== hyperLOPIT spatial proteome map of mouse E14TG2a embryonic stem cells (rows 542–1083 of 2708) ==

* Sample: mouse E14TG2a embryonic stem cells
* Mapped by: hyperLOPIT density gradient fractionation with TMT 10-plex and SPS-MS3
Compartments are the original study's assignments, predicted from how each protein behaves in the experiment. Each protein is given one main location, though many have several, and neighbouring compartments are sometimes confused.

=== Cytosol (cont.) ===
Peptidyl-prolyl cis-trans isomerase FKBP4 (Fkbp4); Protein farnesyltransferase/geranylgeranyltransferase type-1 subunit alpha (Fnta); Protein farnesyltransferase subunit beta (Fntb); UDP-glucose 4-epimerase (Gale); Galactokinase (Galk1); N-acetylgalactosamine kinase (Galk2); Glyceraldehyde-3-phosphate dehydrogenase (Gapdh); Trifunctional purine biosynthetic protein adenosine-3 (Gart); Grancalcin (Gca); Glutamate--cysteine ligase catalytic subunit (Gclc); Glutamate--cysteine ligase regulatory subunit (Gclm); Rab GDP dissociation inhibitor alpha (Gdi1); Rab GDP dissociation inhibitor beta (Gdi2); ATPase GET3 (Get3); GDP-L-fucose synthase (Gfus); Lactoylglutathione lyase (Glo1); Glutaredoxin-1 (Glrx); Glutaredoxin-3 (Glrx3).
Glia maturation factor beta (Gmfb); Mannose-1-phosphate guanylyltransferase catalytic subunit beta (Gmppb); Glucosamine-6-phosphate deaminase 1 (Gnpda1); Aspartate aminotransferase, cytoplasmic (Got1); Glucose-6-phosphate isomerase (Gpi); GPN-loop GTPase 1 (Gpn1); Glutathione synthetase (Gss); Glutathione S-transferase A4 (Gsta4); Glutathione S-transferase Mu 1 (Gstm1); Glutathione S-transferase P 1 (Gstp1); Probable E3 ubiquitin-protein ligase HERC4 (Herc4); Adenosine 5'-monophosphoramidase HINT1 (Hint1); HCLS1-binding protein 3 (Hs1bp3); Heat shock protein HSP 90-alpha (Hsp90aa1); Heat shock protein HSP 90-beta (Hsp90ab1); Heat shock 70 kDa protein 4 (Hspa4); Heat shock cognate 71 kDa protein (Hspa8); Heat shock protein beta-1 (Hspb1).
Heat shock protein 105 kDa (Hsph1); E3 ubiquitin-protein ligase HUWE1 (Huwe1); Isocitrate dehydrogenase [NADP] cytoplasmic (Idh1); Immunoglobulin-binding protein 1 (Igbp1); Inositol monophosphatase 1 (Impa1); Inositol monophosphatase 2 (Impa2); Isochorismatase domain-containing protein 1 (Isoc1); Inositol-3-phosphate synthase 1 (Isyna1); Inosine triphosphate pyrophosphatase (Itpa); Inositol-tetrakisphosphate 1-kinase (Itpk1); Influenza virus NS1A-binding protein homolog (Ivns1abp); Jupiter microtubule associated homolog 1 (Jpt1); Kinetochore-associated protein 1 (Kntc1); L-lactate dehydrogenase A chain (Ldha); L-lactate dehydrogenase B chain (Ldhb); Galectin-1 (Lgals1); Leukotriene A-4 hydrolase (Lta4h); Leucine zipper transcription factor-like protein 1 (Lztfl1).
Dual specificity mitogen-activated protein kinase kinase 2 (Map2k2); Mitogen-activated protein kinase 3 (Mapk3); Malate dehydrogenase, cytoplasmic (Mdh1); Male-enhanced antigen 1 (Mea1); [F-actin]-monooxygenase MICAL1 (Mical1); Migration and invasion enhancer 1 (Mien1); Macrophage migration inhibitory factor (Mif); Ubiquitin carboxyl-terminal hydrolase MINDY-3 (Mindy3): annotated in UniProt as nucleus; MMS19 nucleotide excision repair protein homolog (Mms19); Methylthioribose-1-phosphate isomerase (Mri1); Metallothionein-2 (Mt2); S-methyl-5'-thioadenosine phosphorylase (Mtap); Myotrophin (Mtpn); MYG1 exonuclease (Myg1): annotated in UniProt as nucleus and nucleoplasm; Nucleosome assembly protein 1-like 1 (Nap1l1); Nucleosome assembly protein 1-like 4 (Nap1l4); Asparagine--tRNA ligase, cytoplasmic (Nars1); Nischarin (Nisch).
Nucleoside diphosphate kinase A (Nme1); Nucleoside diphosphate kinase B (Nme2); N-acetylneuraminate lyase (Npl); NAD(P)H dehydrogenase [quinone] 1 (Nqo1); Nuclear receptor-binding protein (Nrbp1); Nardilysin (Nrdc): annotated in UniProt as mitochondrion and cell projection; 5'(3')-deoxyribonucleotidase, cytosolic type (Nt5c); Cytosolic Fe-S cluster assembly factor NUBP1 (Nubp1); Nuclear migration protein nudC (Nudc); NudC domain-containing protein 2 (Nudcd2); NudC domain-containing protein 3 (Nudcd3); Diphosphoinositol polyphosphate phosphohydrolase 1 (Nudt3); Diphosphoinositol polyphosphate phosphohydrolase 2 (Nudt4); ADP-sugar pyrophosphatase (Nudt5): annotated in UniProt as nucleus; Nuclear transport factor 2 (Nutf2); Protein O-GlcNAcase (Oga); Ubiquitin thioesterase OTUB1 (Otub1); Ubiquitin thioesterase otulin (Otulin).
Platelet-activating factor acetylhydrolase IB subunit alpha2 (Pafah1b2); Platelet-activating factor acetylhydrolase IB subunit alpha1 (Pafah1b3); Bifunctional phosphoribosylaminoimidazole carboxylase/phosphoribosylaminoimidazole succinocarboxamide synthetase (Paics); Serine/threonine-protein kinase PAK 2 (Pak2); Parkinson disease protein 7 homolog (Park7); Lymphokine-activated killer T-cell-originated protein kinase (Pbk); Programmed cell death protein 5 (Pdcd5); Programmed cell death protein 6 (Pdcd6); Phosducin-like protein 3 (Pdcl3); Phosphatidylethanolamine-binding protein 1 (Pebp1); Xaa-Pro dipeptidase (Pepd); Prefoldin subunit 1 (Pfdn1); Phosphoglycerate mutase 1 (Pgam1); 6-phosphogluconate dehydrogenase, decarboxylating (Pgd); Phosphoglycerate kinase 1 (Pgk1); Phosphoglucomutase-1 (Pgm1); Phosphoacetylglucosamine mutase (Pgm3); Glycerol-3-phosphate phosphatase (Pgp).
Pyroglutamyl-peptidase 1 (Pgpep1); D-3-phosphoglycerate dehydrogenase (Phgdh); Phosphatidylinositol transfer protein alpha isoform (Pitpna); Pyruvate kinase PKM (Pkm); 1-phosphatidylinositol 4,5-bisphosphate phosphodiesterase gamma-1 (Plcg1): annotated in UniProt as cell projection and lamellipodium; 1-phosphatidylinositol 4,5-bisphosphate phosphodiesterase gamma-2 (Plcg2): annotated in UniProt as membrane raft; Perilipin-3 (Plin3); Phosphomannomutase 1 (Pmm1); Phosphomevalonate kinase (Pmvk); Purine nucleoside phosphorylase (Pnp); Proteasome maturation protein (Pomp); Inorganic pyrophosphatase (Ppa1); Phosphopantothenate--cysteine ligase (Ppcs); Peptidyl-prolyl cis-trans isomerase A (Ppia); Peptidyl-prolyl cis-trans isomerase D (Ppid); Protein phosphatase 1A (Ppm1a); Protein phosphatase 1B (Ppm1b); Protein phosphatase methylesterase 1 (Ppme1).
Protein phosphatase 1 regulatory subunit 14B (Ppp1r14b); Protein phosphatase inhibitor 2 (Ppp1r2); Protein phosphatase 1 regulatory subunit 7 (Ppp1r7): annotated in UniProt as nucleus; Serine/threonine-protein phosphatase 2A catalytic subunit alpha isoform (Ppp2ca); Serine/threonine-protein phosphatase 2A 65 kDa regulatory subunit A alpha isoform (Ppp2r1a); Serine/threonine-protein phosphatase 2A 65 kDa regulatory subunit A beta isoform (Ppp2r1b); Serine/threonine-protein phosphatase 2A 55 kDa regulatory subunit B alpha isoform (Ppp2r2a); Serine/threonine-protein phosphatase 4 regulatory subunit 1 (Ppp4r1); Serine/threonine-protein phosphatase 5 (Ppp5c); Serine/threonine-protein phosphatase 6 catalytic subunit (Ppp6c); Serine/threonine-protein phosphatase 6 regulatory subunit 3 (Ppp6r3); Peroxiredoxin-2 (Prdx2); Peroxiredoxin-6 (Prdx6); Prolyl endopeptidase (Prep); Protein arginine N-methyltransferase 3 (Prmt3); Phosphoribosyl pyrophosphate synthase-associated protein 1 (Prpsap1); Exopolyphosphatase PRUNE1 (Prune1); Phosphoserine aminotransferase (Psat1).
26S proteasome non-ATPase regulatory subunit 9 (Psmd9); Proteasome activator complex subunit 1 (Psme1); Proteasome assembly chaperone 1 (Psmg1); Proteasome assembly chaperone 4 (Psmg4); Prostaglandin E synthase 3 (Ptges3); Prostaglandin reductase 1 (Ptgr1); Serine/threonine-protein phosphatase 2A activator (Ptpa); Apoptosis-associated speck-like protein containing a CARD (Pycard); Uncharacterized protein C1orf50 homolog (Q5EBG8); Ester hydrolase C11orf54 homolog (Q91V76); Rab GTPase-activating protein 1 (Rabgap1); Geranylgeranyl transferase type-2 subunit alpha (Rabggta); Ran-specific GTPase-activating protein (Ranbp1); Serine hydrolase RBBP9 (Rbbp9); N-acylglucosamine 2-epimerase (Renbp); Chaperone Ric-8A (Ric8a); E3 ubiquitin-protein ligase RNF114 (Rnf114); Ribonuclease inhibitor (Rnh1).
Aminopeptidase B (Rnpep): annotated in UniProt as secreted; Ribulose-phosphate 3-epimerase (Rpe); Ribosomal protein S6 kinase alpha-3 (Rps6ka3); Ribonucleoside-diphosphate reductase large subunit (Rrm1); Ribonucleoside-diphosphate reductase subunit M2 (Rrm2); Protein S100-A11 (S100a11); Serine--tRNA ligase, cytoplasmic (Sars1); Serpin B6 (Serpinb6); 14-3-3 protein sigma (Sfn); Small glutamine-rich tetratricopeptide repeat-containing protein alpha (Sgta); Adapter Sh3bgrl (Sh3bgrl); SH3 domain-binding glutamic acid-rich-like protein 3 (Sh3bgrl3); Serine hydroxymethyltransferase, cytosolic (Shmt1); Protein SHQ1 homolog (Shq1); Spermine synthase (Sms); Protein-lysine N-trimethyltransferase SMYD5 (Smyd5); Kinetochore protein Spc24 (Spc24): annotated in UniProt as nucleus and chromosome; Sepiapterin reductase (Spr).
Sorcin (Sri); Spermidine synthase (Srm); Hsc70-interacting protein (St13); Stress-induced-phosphoprotein 1 (Stip1); Stathmin (Stmn1); Protein SGT1 homolog (Sugt1); TBC1 domain family member 13 (Tbc1d13); TBC1 domain family member 15 (Tbc1d15); Tubulin-specific chaperone A (Tbca); Tubulin-folding cofactor B (Tbcb); Tubulin-specific chaperone D (Tbcd); tRNA (32-2'-O)-methyltransferase regulator THADA (Thada); Triokinase/FMN cyclase (Tkfc); Thymosin beta-10 (Tmsb10); Thymosin beta-4 (Tmsb4x); Triosephosphate isomerase (Tpi1); Thiopurine S-methyltransferase (Tpmt); Translationally-controlled tumor protein (Tpt1).
Pachytene checkpoint protein 2 homolog (Trip13); Translin (Tsn); Tetratricopeptide repeat protein 1 (Ttc1); Tetratricopeptide repeat protein 27 (Ttc27); Tetratricopeptide repeat protein 4 (Ttc4); Tubulin--tyrosine ligase-like protein 12 (Ttll12); Tubulin alpha-4A chain (Tuba4a); Tubulin beta-2A chain (Tubb2a); Tubulin beta-2B chain (Tubb2b); Tubulin beta-3 chain (Tubb3); Tubulin beta-4B chain (Tubb4b); Tubulin beta-5 chain (Tubb5); Tubulin beta-6 chain (Tubb6); Twinfilin-1 (Twf1); Thioredoxin (Txn); Thioredoxin domain-containing protein 17 (Txndc17); Thioredoxin reductase 1, cytoplasmic (Txnrd1); Thymidylate synthase (Tyms).
UDP-N-acetylhexosamine pyrophosphorylase-like protein 1 (Uap1l1); Ubiquitin-like modifier-activating enzyme 1 (Uba1); NEDD8-activating enzyme E1 catalytic subunit (Uba3); Ubiquitin-like modifier-activating enzyme 5 (Uba5); Ubiquitin-like modifier-activating enzyme 6 (Uba6); Ubiquitin-conjugating enzyme E2 C (Ube2c); Ubiquitin-conjugating enzyme E2 K (Ube2k); Ubiquitin-conjugating enzyme E2 L3 (Ube2l3); NEDD8-conjugating enzyme Ubc12 (Ube2m); Ubiquitin-conjugating enzyme E2 N (Ube2n); (E3-independent) E2 ubiquitin-conjugating enzyme UBE2O (Ube2o); Ubiquitin-conjugating enzyme E2 variant 1 (Ube2v1): annotated in UniProt as nucleus; Ubiquitin-conjugating enzyme E2 variant 2 (Ube2v2); Ubiquitin-conjugating enzyme E2 Z (Ube2z); E3 ubiquitin-protein ligase UBR2 (Ubr2): annotated in UniProt as nucleus and chromosome; Ubiquitin carboxyl-terminal hydrolase isozyme L1 (Uchl1); Ubiquitin carboxyl-terminal hydrolase isozyme L3 (Uchl3); Protein unc-119 homolog A (Unc119).
Ubiquitin carboxyl-terminal hydrolase 15 (Usp15); Ubiquitin carboxyl-terminal hydrolase 4 (Usp4); Ubiquitin carboxyl-terminal hydrolase 47 (Usp47); Ubiquitin carboxyl-terminal hydrolase 5 (Usp5); Ubiquitin carboxyl-terminal hydrolase 9X (Usp9x); Prefoldin subunit 3 (Vbp1); Transitional endoplasmic reticulum ATPase (Vcp); Vacuolar protein sorting-associated protein 4B (Vps4b): annotated in UniProt as late endosome membrane; WW domain-binding protein 2 (Wbp2); Xaa-Pro aminopeptidase 1 (Xpnpep1); Synaptobrevin homolog YKT6 (Ykt6); Zinc-regulated GTPase metalloprotein activator 1 (Zng1): annotated in UniProt as nucleus; Protein ZNRD2 (Znrd2); Zinc finger protein ZPR1 (Zpr1); Protein zwilch homolog (Zwilch): annotated in UniProt as chromosome and centromere.

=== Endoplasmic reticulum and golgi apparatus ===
Lysophosphatidylserine lipase ABHD12 (Abhd12); Phosphatidylserine lipase ABHD16A (Abhd16a); Monoacylglycerol lipase ABHD6 (Abhd6): annotated in UniProt as late endosome membrane and lysosome; Long-chain-fatty-acid--CoA ligase 1 (Acsl1); Fatty acid CoA ligase Acsl3 (Acsl3); Long-chain-fatty-acid--CoA ligase 4 (Acsl4); Long-chain-fatty-acid--CoA ligase 5 (Acsl5); Adiponectin receptor protein 2 (Adipor2): annotated in UniProt as cell membrane; ADP-dependent glucokinase (Adpgk): annotated in UniProt as secreted; 1-acyl-sn-glycerol-3-phosphate acyltransferase alpha (Agpat1); 1-acyl-sn-glycerol-3-phosphate acyltransferase beta (Agpat2); 1-acyl-sn-glycerol-3-phosphate acyltransferase gamma (Agpat3).
1-acyl-sn-glycerol-3-phosphate acyltransferase delta (Agpat4); Aldehyde dehydrogenase family 3 member A2 (Aldh3a2); Dol-P-Glc:Glc(2)Man(9)GlcNAc(2)-PP-Dol alpha-1,2-glucosyltransferase (Alg10b); GDP-Man:Man(3)GlcNAc(2)-PP-Dol alpha-1,2-mannosyltransferase (Alg11); Alpha-1,3/1,6-mannosyltransferase ALG2 (Alg2); Dolichyl pyrophosphate Man9GlcNAc2 alpha-1,3-glucosyltransferase (Alg6); Alpha-1,2-mannosyltransferase ALG9 (Alg9); Ankyrin repeat and LEM domain-containing protein 2 (Ankle2); Ankyrin repeat domain-containing protein 46 (Ankrd46); Adipocyte plasma membrane-associated protein (Apmap); PRA1 family protein 3 (Arl6ip5); Protein ARV1 (Arv1).
Aspartyl/asparaginyl beta-hydroxylase (Asph); Atlastin-2 (Atl2); Atlastin-3 (Atl3); Endoplasmic reticulum transmembrane helix translocase (Atp13a1); Sarcoplasmic/endoplasmic reticulum calcium ATPase 2 (Atp2a2); Sarcoplasmic/endoplasmic reticulum calcium ATPase 3 (Atp2a3); V-type proton ATPase subunit S1 (Atp6ap1); Lipid droplet-regulating VLDL assembly factor AUP1 (Aup1); N-acetyllactosaminide beta-1,3-N-acetylglucosaminyltransferase 2 (B3GNT2); Beta-1,3-galactosyltransferase 6 (B3galt6); B-cell receptor-associated protein 29 (Bcap29); B-cell receptor-associated protein 31 (Bcap31).
Bridge-like lipid transfer protein family member 2 (Bltp2); Vesicle transport protein SEC20 (Bnip1); Golgi-resident adenosine 3',5'-bisphosphate 3'-phosphatase (Bpnt2); BRI3-binding protein (Bri3bp): annotated in UniProt as mitochondrion; Glycoprotein-N-acetylgalactosamine 3-beta-galactosyltransferase 1 (C1galt1); Calreticulin (Calr); Calumenin (Calu); Guided entry of tail-anchored proteins factor CAMLG (Camlg); Calnexin (Canx); Coiled-coil domain-containing protein 134 (Ccdc134); Coiled-coil domain-containing protein 167 (Ccdc167); PAT complex subunit CCDC47 (Ccdc47).
CDP-diacylglycerol--inositol 3-phosphatidyltransferase (Cdipt); CDK5 regulatory subunit-associated protein 3 (Cdk5rap3); Threonylcarbamoyladenosine tRNA methylthiotransferase (Cdkal1); Phosphatidate cytidylyltransferase 2 (Cds2); Choline/ethanolaminephosphotransferase 1 (Cept1); Inactive glycosyltransferase 25 family member 3 (Cercam); Ceramide synthase 2 (Cers2); Ceramide synthase 6 (Cers6); Chitinase domain-containing protein 1 (Chid1): annotated in UniProt as secreted and lysosome; CDGSH iron-sulfur domain-containing protein 2 (Cisd2); Cytoskeleton-associated protein 4 (Ckap4); Chloride channel CLIC-like protein 1 (Clcc1).
Calmegin (Clgn); Putative lipid scramblase CLPTM1 (Clptm1); Lipid scramblase CLPTM1L (Clptm1l); Protein canopy homolog 2 (Cnpy2); Protein canopy homolog 3 (Cnpy3); Protein canopy homolog 4 (Cnpy4): annotated in UniProt as secreted; Procollagen galactosyltransferase 1 (Colgalt1); Catechol O-methyltransferase (Comt): annotated in UniProt as cytoplasm and cell membrane; Protein disulfide isomerase Creld1 (Creld1); Protein disulfide isomerase Creld2 (Creld2); Cartilage-associated protein (Crtap): annotated in UniProt as secreted and extracellular space; Cytochrome b5 (Cyb5a).
Cytochrome b5 type B (Cyb5b): annotated in UniProt as mitochondrion; NADH-cytochrome b5 reductase 3 (Cyb5r3); Cytochrome P450 20A1 (Cyp20a1); Lanosterol 14-alpha demethylase (Cyp51a1); Dolichyl-diphosphooligosaccharide--protein glycosyltransferase subunit DAD1 (Dad1); Dolichyl-diphosphooligosaccharide--protein glycosyltransferase 48 kDa subunit (Ddost); DDRGK domain-containing protein 1 (Ddrgk1); Sphingolipid delta(4)-desaturase DES1 (Degs1); Derlin-1 (Derl1); Diacylglycerol O-acyltransferase 1 (Dgat1); Diacylglycerol kinase epsilon (Dgke); Delta(24)-sterol reductase (Dhcr24).
7-dehydrocholesterol reductase (Dhcr7); Dehydrogenase/reductase SDR family member 13 (Dhrs13): annotated in UniProt as secreted; Dehydrogenase/reductase SDR family member 7 (Dhrs7); Divergent protein kinase domain 2A (Dipk2a); DnaJ homolog subfamily B member 11 (Dnajb11); DnaJ homolog subfamily B member 12 (Dnajb12); DnaJ homolog subfamily C member 1 (Dnajc1); DnaJ homolog subfamily C member 10 (Dnajc10); DnaJ homolog subfamily C member 16 (Dnajc16); DnaJ homolog subfamily C member 3 (Dnajc3); Dolichyldiphosphatase 1 (Dolpp1); UDP-N-acetylglucosamine--dolichyl-phosphate N-acetylglucosaminephosphotransferase (Dpagt1).
Dolichol-phosphate mannosyltransferase subunit 1 (Dpm1); Protein C-mannosyl-transferase DPY19L1 (Dpy19l1); Probable C-mannosyltransferase DPY19L4 (Dpy19l4); Emopamil-binding protein-like (Ebpl); ER degradation-enhancing alpha-mannosidase-like protein 3 (Edem3); Etoposide-induced protein 2.4 (Ei24); Eukaryotic translation initiation factor 2-alpha kinase 3 (Eif2ak3); ELMO domain-containing protein 2 (Elmod2); Very long chain fatty acid elongase 1 (Elovl1); Very long chain fatty acid elongase 6 (Elovl6); ER membrane protein complex subunit 1 (Emc1); ER membrane protein complex subunit 10 (Emc10).
ER membrane protein complex subunit 2 (Emc2); ER membrane protein complex subunit 3 (Emc3); ER membrane protein complex subunit 4 (Emc4); Endoplasmic reticulum membrane protein complex subunit 7 (Emc7); Emerin (Emd): annotated in UniProt as nucleus; Epoxide hydrolase 1 (Ephx1); Endoplasmic reticulum aminopeptidase 1 (Erap1); Ergosterol biosynthetic protein 28 homolog (Erg28); Endoplasmic reticulum-Golgi intermediate compartment protein 1 (Ergic1); Endoplasmic reticulum-Golgi intermediate compartment protein 2 (Ergic2); Endoplasmic reticulum-Golgi intermediate compartment protein 3 (Ergic3); Endoplasmic reticulum lectin 1 (Erlec1).
Erlin-1 (Erlin1); Erlin-2 (Erlin2); Endoplasmic reticulum metallopeptidase 1 (Ermp1); ERO1-like protein alpha (Ero1a); Endoplasmic reticulum resident protein 29 (Erp29); Endoplasmic reticulum resident protein 44 (Erp44); Extended synaptotagmin-1 (Esyt1); Extended synaptotagmin-2 (Esyt2); Exostosin-2 (Ext2); Exostosin-like 3 (Extl3); Fatty-acid amide hydrolase 1 (Faah); Acyl-CoA (8-3)-desaturase (Fads1).
Acyl-CoA 6-desaturase (Fads2); FAS-associated factor 2 (Faf2); Glycosaminoglycan xylosylkinase (Fam20b); Squalene synthase (Fdft1); Peptidyl-prolyl cis-trans isomerase FKBP10 (Fkbp10); Peptidyl-prolyl cis-trans isomerase FKBP11 (Fkbp11); Peptidyl-prolyl cis-trans isomerase FKBP2 (Fkbp2); Peptidyl-prolyl cis-trans isomerase FKBP9 (Fkbp9); Ribitol 5-phosphate transferase FKRP (Fkrp); Fibronectin type-III domain-containing protein 3A (Fndc3a); Polypeptide N-acetylgalactosaminyltransferase 1 (Galnt1); Polypeptide N-acetylgalactosaminyltransferase 2 (Galnt2).
N-acetylgalactosaminyltransferase 7 (Galnt7); Growth/differentiation factor 3 (Gdf3): annotated in UniProt as secreted and cytoplasm; Vitamin K-dependent gamma-carboxylase (Ggcx); D-glucuronyl C5-epimerase (Glce); Golgin subfamily A member 5 (Golga5); Protein GOLM2 (Golm2); Golgi phosphoprotein 3 (Golph3); Golgi phosphoprotein 3-like (Golph3l); Golgi SNAP receptor complex member 2 (Gosr2); GPI-anchor transamidase component GPAA1 (Gpaa1); Glycerol-3-phosphate acyltransferase 4 (Gpat4); Glutathione peroxidase 7 (Gpx7): annotated in UniProt as secreted.
Protein Aster-A (Gramd1a); PTB domain-containing engulfment adapter protein 1 (Gulp1): annotated in UniProt as cytoplasm; H-2 class I histocompatibility antigen, K-B alpha chain (H2-K1); GDH/6PGL endoplasmic bifunctional protein (H6pd); Very-long-chain (3R)-3-hydroxyacyl-CoA dehydratase 2 (Hacd2); Very-long-chain (3R)-3-hydroxyacyl-CoA dehydratase 3 (Hacd3); Signal peptide peptidase (Hm13); 3-hydroxy-3-methylglutaryl-coenzyme A reductase (Hmgcr); Heme oxygenase 1 (Hmox1); Heme oxygenase 2 (Hmox2); Heparan sulfate 2-O-sulfotransferase 1 (Hs2st1); Estradiol 17-beta-dehydrogenase 11 (Hsd17b11).
Very-long-chain 3-oxoacyl-CoA reductase (Hsd17b12); Endoplasmin (Hsp90b1); Heat shock 70 kDa protein 13 (Hspa13); Endoplasmic reticulum chaperone BiP (Hspa5); Hypoxia up-regulated protein 1 (Hyou1); Immediate early response 3-interacting protein 1 (Ier3ip1); 2-hydroxyacyl-CoA lyase 2 (Ilvbl); Inositol polyphosphate 5-phosphatase K (Inpp5k); Inositol 1,4,5-trisphosphate-gated calcium channel ITPR1 (Itpr1); Inositol 1,4,5-trisphosphate-gated calcium channel ITPR3 (Itpr3); Protein ITPRID2 (Itprid2): annotated in UniProt as cytoplasm; Protein jagunal homolog 1 (Jagn1).
3-ketodihydrosphingosine reductase (Kdsr); Dolichyl-diphosphooligosaccharide--protein glycosyltransferase subunit KCP2 (Krtcap2); Kinectin (Ktn1); Lysocardiolipin acyltransferase 1 (Lclat1); Lipid droplet-associated hydrolase (Ldah); LEM domain-containing protein 2 (Lemd2): annotated in UniProt as nucleus and cytoplasm; Protein ERGIC-53 (Lman1); Vesicular integral-membrane protein VIP36 (Lman2); VIP36-like protein (Lman2l); Lipase maturation factor 1 (Lmf1); Lipase maturation factor 2 (Lmf2); Endoplasmic reticulum junction formation protein lunapark (Lnpk).
Lysophosphatidylcholine acyltransferase 1 (Lpcat1); Lysophospholipid acyltransferase 5 (Lpcat3); Alpha-2-macroglobulin receptor-associated protein (Lrpap1); Leucine-rich repeat-containing protein 59 (Lrrc59); Large subunit GTPase 1 homolog (Lsg1); Lanosterol synthase (Lss); Macoilin (Maco1); Dolichyl-diphosphooligosaccharide--protein glycosyltransferase subunit MAGT1 (Magt1); Mannosyl-oligosaccharide 1,2-alpha-mannosidase IB (Man1a2); Endoplasmic reticulum mannosyl-oligosaccharide 1,2-alpha-mannosidase (Man1b1); Alpha-mannosidase 2 (Man2a1); Mesencephalic astrocyte-derived neurotrophic factor (Manf).
E3 ubiquitin-protein ligase MARCHF6 (Marchf6); Membrane-bound acylglycerophosphatidylinositol O-acyltransferase MBOAT7 (Mboat7); Membrane-bound transcription factor site-1 protease (Mbtps1); Multiple coagulation factor deficiency protein 2 homolog (Mcfd2); LRP chaperone MESD (Mesd); Mesoderm-specific transcript protein (Mest); Major facilitator superfamily domain-containing protein 10 (Mfsd10): annotated in UniProt as nucleus and cell membrane; Alpha-1,6-mannosyl-glycoprotein 2-beta-N-acetylglucosaminyltransferase (Mgat2); Melanoma inhibitory activity protein 2 (Mia2); Transport and Golgi organization protein 1 homolog (Mia3); Multiple inositol polyphosphate phosphatase 1 (Minpp1); Malectin (Mlec).
ER membrane protein complex subunit 5 (Mmgt1); Mannosyl-oligosaccharide glucosidase (Mogs); Motile sperm domain-containing protein 2 (Mospd2); Mannose-P-dolichol utilization defect 1 protein (Mpdu1); Methylsterol monooxygenase 1 (Msmo1); Protein LYRIC (Mtdh); Myeloid-derived growth factor (Mydgf); Neutral cholesterol ester hydrolase 1 (Nceh1); BOS complex subunit NCLN (Ncln); Neudesin (Nenf); BOS complex subunit NOMO1 (Nomo1); Sterol-4-alpha-carboxylate 3-dehydrogenase, decarboxylating (Nsdhl).
Nucleobindin-1 (Nucb1); Dehydrodolichyl diphosphate synthase complex subunit Nus1 (Nus1); 2'-5'-oligoadenylate synthase 1A (Oas1a); Protein odr-4 homolog (Odr4); 2-oxoglutarate and iron-dependent oxygenase domain-containing protein 3 (Ogfod3); ORM1-like protein 2 (Ormdl2); Protein OS-9 (Os9); Oxysterol-binding protein 1 (Osbp); Oxysterol-binding protein-related protein 5 (Osbpl5); Prolyl 3-hydroxylase 1 (P3h1); Prolyl 4-hydroxylase subunit alpha-1 (P4ha1); Prolyl 4-hydroxylase subunit alpha-2 (P4ha2).
Protein disulfide-isomerase (P4hb); Prenylcysteine oxidase 1-like (Pcyox1l): annotated in UniProt as secreted; Protein disulfide-isomerase A3 (Pdia3); Protein disulfide-isomerase A4 (Pdia4); Protein disulfide-isomerase A5 (Pdia5); Protein disulfide-isomerase A6 (Pdia6); GPI inositol-deacylase (Pgap1); Membrane-associated progesterone receptor component 1 (Pgrmc1); Membrane-associated progesterone receptor component 2 (Pgrmc2); GPI alpha-1,2-mannosyltransferase 3 (Pigb); GPI-anchor transamidase (Pigk); Phosphatidylinositol N-acetylglucosaminyltransferase subunit Q (Pigq).
GPI-anchor transamidase component PIGS (Pigs); GPI-anchor transamidase component PIGT (Pigt); GPI-anchor transamidase component PIGU (Pigu); GPI alpha-1,4-mannosyltransferase I, stabilizing subunit (Pigx); Polycystin-2 (Pkd2); Group XIIA secretory phospholipase A2 (Pla2g12a): annotated in UniProt as secreted and cytoplasm; 1-phosphatidylinositol 4,5-bisphosphate phosphodiesterase eta-1 (Plch1): annotated in UniProt as cytoplasm and membrane; Procollagen-lysine,2-oxoglutarate 5-dioxygenase 1 (Plod1); Procollagen-lysine,2-oxoglutarate 5-dioxygenase 2 (Plod2); Multifunctional procollagen lysine hydroxylase and glycosyltransferase LH3 (Plod3); Patatin-like phospholipase domain-containing protein 6 (Pnpla6); GDP-fucose protein O-fucosyltransferase 1 (Pofut1).
GDP-fucose protein O-fucosyltransferase 2 (Pofut2); Protein O-glucosyltransferase 1 (Poglut1); Protein O-glucosyltransferase 2 (Poglut2); NADPH--cytochrome P450 reductase (Por); Peptidyl-prolyl cis-trans isomerase B (Ppib); PRA1 family protein 2 (Praf2): annotated in UniProt as endosome membrane; Peroxiredoxin-4 (Prdx4); Guanine nucleotide-exchange factor SEC12 (Preb); Glucosidase 2 subunit beta (Prkcsh); Vitamin K-dependent protein S (Pros1): annotated in UniProt as secreted; Phosphatidylserine synthase 1 (Ptdss1); Phosphatidylserine synthase 2 (Ptdss2).
Tyrosine-protein phosphatase non-receptor type 1 (Ptpn1); UPF0729 protein C18orf32 homolog (Q91WE4); Ras-related protein Rab-24 (Rab24): annotated in UniProt as cytoplasm and cytosol; Rab3 GTPase-activating protein catalytic subunit (Rab3gap1); Rab-like protein 3 (Rabl3); CAAX prenyl protease 2 (Rce1); Reticulocalbin-1 (Rcn1); Reticulocalbin-2 (Rcn2); Reticulocalbin-3 (Rcn3); Retinol dehydrogenase 11 (Rdh11); Receptor expression-enhancing protein 6 (Reep6); Protein RER1 (Rer1).
RAD50-interacting protein 1 (Rint1); E3 ubiquitin-protein ligase RNF185 (Rnf185); Dolichyl-diphosphooligosaccharide--protein glycosyltransferase subunit 1 (Rpn1); Dolichyl-diphosphooligosaccharide--protein glycosyltransferase subunit 2 (Rpn2); Ribosome-binding protein 1 (Rrbp1).